# Schizosaccharomyces pombe Nucleoporin npp106 (npp106)

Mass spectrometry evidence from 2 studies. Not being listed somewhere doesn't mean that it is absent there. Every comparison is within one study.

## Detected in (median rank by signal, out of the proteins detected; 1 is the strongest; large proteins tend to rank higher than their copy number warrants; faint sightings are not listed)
- cultured cells — #1300 of 3000 (2 studies, 1200 to 1400)

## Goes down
- thiamine (4 h, slp1 repression) vs 0 h [fission yeast p41-nmt1:slp1 cells grown in EMM]: 1.8x (n=4)
- thiamine (5 h, slp1 repression) vs 0 h [fission yeast p41-nmt1:slp1 cells grown in EMM]: 1.9x (n=4)
- thiamine (6 h, slp1 repression) vs 0 h [fission yeast p41-nmt1:slp1 cells grown in EMM]: 1.9x (n=4)